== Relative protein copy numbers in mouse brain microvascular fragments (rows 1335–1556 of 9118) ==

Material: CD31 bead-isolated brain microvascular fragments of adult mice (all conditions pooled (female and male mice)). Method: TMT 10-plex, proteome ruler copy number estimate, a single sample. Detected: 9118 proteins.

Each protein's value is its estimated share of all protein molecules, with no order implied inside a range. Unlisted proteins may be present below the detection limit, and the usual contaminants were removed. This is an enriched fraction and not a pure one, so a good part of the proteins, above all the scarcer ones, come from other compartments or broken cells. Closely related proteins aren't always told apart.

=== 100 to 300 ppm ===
symbol	protein
Agfg1	ArfGAP with FG repeats 1
Ahnak	AHNAK nucleoprotein (desmoyokin)
Ap1s1	AP-1 complex subunit sigma-1A
Asl	Argininosuccinate lyase
Ccdc124	Coiled-coil domain-containing protein 124
Cdkn1b	Cyclin-dependent kinase inhibitor 1B
Cenpv	Centromere protein V
Cep112	centrosomal protein 112
Cpt2	Carnitine O-palmitoyltransferase 2, mitochondrial
Ctbp2	C-terminal binding protein 2
Ddi2	Protein DDI1 homolog 2
Eif6	Eukaryotic translation initiation factor 6
Gm20521	predicted gene 20521
Inpp5a	Inositol polyphosphate-5-phosphatase A
Isca2	iron-sulfur cluster assembly 2
Itm2b	Integral membrane protein 2B
Kpna4	Importin subunit alpha-3
Krt18	Keratin, type I cytoskeletal 18
Krtcap2	keratinocyte associated protein 2
Ldhd	Probable D-lactate dehydrogenase, mitochondrial
Letm1	Mitochondrial proton/calcium exchanger protein
Lrrc47	Leucine-rich repeat-containing protein 47
Mcee	Methylmalonyl-CoA epimerase, mitochondrial
Mtch2	Mitochondrial carrier homolog 2
Ndufa9	NADH:ubiquinone oxidoreductase subunit A9
Opa1	Dynamin-like GTPase OPA1, mitochondrial
Pcyt1a	Choline-phosphate cytidylyltransferase A
Pdlim3	PDZ and LIM domain protein 3
Pfkl	ATP-dependent 6-phosphofructokinase, liver type
Pmpcb	Mitochondrial-processing peptidase subunit beta
Ppp5c	Serine/threonine-protein phosphatase 5
Prkcsh	Glucosidase 2 subunit beta
Psmd8	proteasome (prosome, macropain) 26S subunit, non-ATPase, 8
Ptpn6	Tyrosine-protein phosphatase non-receptor type 6
Rab4b	Ras-related protein Rab-4B
Rbm3	RNA-binding protein 3
Rexo2	Oligoribonuclease, mitochondrial
Sephs1	Selenide, water dikinase 1
Sf3a1	Splicing factor 3A subunit 1
Sf3a3	Splicing factor 3A subunit 3
Sf3b3	Splicing factor 3B subunit 3
Sh3bgrl2	SH3 domain-binding glutamic acid-rich-like protein 2
Sh3gl1	Endophilin-A2
Shtn1	Shootin-1
Smap1	Stromal membrane-associated protein 1
Smc1a	Structural maintenance of chromosomes protein 1A
Sntb1	Beta-1-syntrophin
Synj2bp	Synaptojanin-2-binding protein
Tcea1	Transcription elongation factor A protein 1
Tmx4	Thioredoxin-related transmembrane protein 4
Tollip	Toll-interacting protein
Tubb4a	Tubulin beta-4A chain
Ube2k	Ubiquitin-conjugating enzyme E2 K
Uqcrb	ubiquinol-cytochrome c reductase binding protein

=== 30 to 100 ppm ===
symbol	name
Acot13	Acyl-coenzyme A thioesterase 13
Acp1	Low molecular weight phosphotyrosine protein phosphatase
Acsl1	Long-chain-fatty-acid--CoA ligase 1
Actn1	actinin, alpha 1
Actr10	Actin-related protein 10
Adsl	Adenylosuccinate lyase
Agpat3	1-acyl-sn-glycerol-3-phosphate acyltransferase gamma
Aimp1	Aminoacyl tRNA synthase complex-interacting multifunctional protein 1
Anapc5	anaphase-promoting complex subunit 5
Ap1b1	adaptor protein complex AP-1, beta 1 subunit
Ap1g1	AP-1 complex subunit gamma-1
Ap2a1	AP-2 complex subunit alpha-1
Apoe	Apolipoprotein E
Appl1	DCC-interacting protein 13-alpha
Arf2	ADP-ribosylation factor 2
Arfip1	Arfaptin-1
Arl3	ADP-ribosylation factor-like 3
Asph	aspartate-beta-hydroxylase
Atad1	ATPase family, AAA domain containing 1
Atg16l1	Autophagy-related protein 16-1
Atp2b1	Plasma membrane calcium-transporting ATPase 1
Atp6v1b2	V-type proton ATPase subunit B, brain isoform
Atp6v1c1	V-type proton ATPase subunit C 1
Bax	BCL2-associated X protein
Bin2	bridging integrator 2
Brcc3	Lys-63-specific deubiquitinase BRCC36
Ca14	Carbonic anhydrase 14
Camkv	CaM kinase-like vesicle-associated protein
Cap2	Adenylyl cyclase-associated protein 2
Caprin1	Caprin-1
Casp6	Caspase-6
Ccdc12	Coiled-coil domain-containing protein 12
Ccny	Cyclin-Y
Cers5	ceramide synthase 5
Cggbp1	CGG triplet repeat-binding protein 1
Cirbp	Cold-inducible RNA-binding protein
Cldnd1	claudin domain containing 1
Clic6	Chloride intracellular channel protein 6
Clybl	Citramalyl-CoA lyase, mitochondrial
Cope	Coatomer subunit epsilon
Copz2	Coatomer subunit zeta-2
Csk	Tyrosine-protein kinase CSK
Csnk2a2	Casein kinase II subunit alpha'
Csnk2b	Casein kinase II subunit beta
Ctbp1	C-terminal binding protein 1
Ctsz	Cathepsin Z
Cyp20a1	Cytochrome P450 20A1
Dhrs7b	dehydrogenase/reductase (SDR family) member 7B
Dipk1a	Divergent protein kinase domain 1A
Dtd1	D-aminoacyl-tRNA deacylase 1
Dync1h1	Cytoplasmic dynein 1 heavy chain 1
Dynlt1a	dynein light chain Tctex-type 1A
Eef1a2	Elongation factor 1-alpha 2
Ehd3	EH domain-containing protein 3
Eif3a	Eukaryotic translation initiation factor 3 subunit A
Eif3e	Eukaryotic translation initiation factor 3 subunit E
Elavl1	ELAV-like protein 1
Elmo1	Engulfment and cell motility protein 1
Emc2	ER membrane protein complex subunit 2
Erap1	Endoplasmic reticulum aminopeptidase 1
Ero1a	ERO1-like protein alpha
Fabp4	Fatty acid-binding protein, adipocyte
Fcgrt	IgG receptor FcRn large subunit p51
Fkbp2	Peptidyl-prolyl cis-trans isomerase FKBP2
Fkbp9	Peptidyl-prolyl cis-trans isomerase FKBP9
Fnbp1l	formin binding protein 1-like
Frg1	Protein FRG1
Fut8	Alpha-(1,6)-fucosyltransferase
Gbp9	guanylate-binding protein 9
Gimap1	GTPase, IMAP family member 1
Gimap8	GTPase IMAP family member 8
Glb1	Beta-galactosidase
Glipr2	Golgi-associated plant pathogenesis-related protein 1
Gnpda2	Glucosamine-6-phosphate deaminase 2
Golim4	golgi integral membrane protein 4
Grhpr	Glyoxylate reductase/hydroxypyruvate reductase
Grm3	Metabotropic glutamate receptor 3
Gstk1	Glutathione S-transferase kappa 1
Gstm7	Glutathione S-transferase Mu 7
Hck	Tyrosine-protein kinase HCK
Hint2	Adenosine 5'-monophosphoramidase HINT2
Ide	insulin degrading enzyme
Idh1	Isocitrate dehydrogenase [NADP] cytoplasmic
Igtp	Immunity-related GTPase family M protein 3
Irf3	Interferon regulatory factor 3
Jam3	Junctional adhesion molecule C
Lmcd1	LIM and cysteine-rich domains protein 1
Lpcat3	Lysophospholipid acyltransferase 5
Lsm12	Protein LSM12
Magt1	Dolichyl-diphosphooligosaccharide--protein glycosyltransferase subunit MAGT1
Manf	mesencephalic astrocyte-derived neurotrophic factor
Marcks	Myristoylated alanine-rich C-kinase substrate
Mgst1	microsomal glutathione S-transferase 1
Mien1	Migration and invasion enhancer 1
Mrpl48	mitochondrial ribosomal protein L48
Msra	Mitochondrial peptide methionine sulfoxide reductase
Myof	Myoferlin
Naa50	N-alpha-acetyltransferase 50
Nae1	NEDD8 activating enzyme E1 subunit 1
Ncald	neurocalcin delta
Nck1	SH2/SH3 adapter protein Nck1
Ndufa6	NADH dehydrogenase [ubiquinone] 1 alpha subcomplex subunit 6
Ndufa8	NADH dehydrogenase [ubiquinone] 1 alpha subcomplex subunit 8
Ndufb3	NADH dehydrogenase [ubiquinone] 1 beta subcomplex subunit 3
Ndufv3	NADH:ubiquinone oxidoreductase core subunit V3
Nfia	Nuclear factor 1 A-type
Nid2	Nidogen-2
Nostrin	Nostrin
Opa3	Optic atrophy 3 protein homolog
Palld	Palladin
Pck2	Phosphoenolpyruvate carboxykinase [GTP], mitochondrial
Pdhx	Pyruvate dehydrogenase protein X component, mitochondrial
Pdk3	[Pyruvate dehydrogenase (acetyl-transferring)] kinase isozyme 3, mitochondrial
Pfn2	Profilin-2
Plpbp	Pyridoxal phosphate homeostasis protein
Plpp3	Phospholipid phosphatase 3
Pnkp	polynucleotide kinase 3'- phosphatase
Ppp1r2	protein phosphatase 1, regulatory inhibitor subunit 2
Prmt6	Protein arginine N-methyltransferase 6
Prpf19	Pre-mRNA-processing factor 19
Prpf38b	Pre-mRNA-splicing factor 38B
Prpsap1	phosphoribosyl pyrophosphate synthetase-associated protein 1
Psmd5	26S proteasome non-ATPase regulatory subunit 5
Qdpr	Dihydropteridine reductase
Rab9a	Ras-related protein Rab-9A
Rabep1	Rab GTPase-binding effector protein 1
Rabggtb	Rab geranylgeranyl transferase, b subunit
Rae1	mRNA export factor
Rangap1	Ran GTPase-activating protein 1
Rap2b	Ras-related protein Rap-2b
Rars1	Arginine--tRNA ligase, cytoplasmic
Rp2	Protein XRP2
Rpl29	Large ribosomal subunit protein eL29
Rprd1b	regulation of nuclear pre-mRNA domain containing 1B
S100a1	S100 calcium binding protein A1
Safb	Scaffold attachment factor B1
Scamp2	Secretory carrier-associated membrane protein 2
Septin10	septin 10
Septin3	septin 3
Sgpl1	Sphingosine-1-phosphate lyase 1
Skic8	Superkiller complex protein 8
Slc25a20	Mitochondrial carnitine/acylcarnitine carrier protein
Slc30a7	Zinc transporter 7
Slc35a2	solute carrier family 35 (UDP-galactose transporter), member A2
Slc4a4	solute carrier family 4 (anion exchanger), member 4
Slc6a20a	solute carrier family 6 (neurotransmitter transporter), member 20A
Smc3	Structural maintenance of chromosomes protein 3
Snrpa	U1 small nuclear ribonucleoprotein A
Snrpa1	U2 small nuclear ribonucleoprotein A'
Snx1	sorting nexin 1
Sparc	secreted acidic cysteine rich glycoprotein
Stx3	Syntaxin-3
Tagln3	Transgelin-3
Tap1	transporter 1, ATP-binding cassette, sub-family B (MDR/TAP)
Tbc1d20	TBC1 domain family member 20
Thumpd1	THUMP domain-containing protein 1
Tppp3	Tubulin polymerization-promoting protein family member 3
Trarg1	Trafficking regulator of GLUT4 1
Trnt1	CCA tRNA nucleotidyltransferase 1, mitochondrial
Tspan14	Tetraspanin-14
Ttyh1	tweety family member 1
Ublcp1	Ubiquitin-like domain-containing CTD phosphatase 1
Uevld	Ubiquitin-conjugating enzyme E2 variant 3
Usp5	ubiquitin specific peptidase 5 (isopeptidase T)
Vma21	Vacuolar ATPase assembly integral membrane protein Vma21
Yes1	Tyrosine-protein kinase Yes
Znf22	Zinc finger protein 22
Znf48	Zinc finger protein 48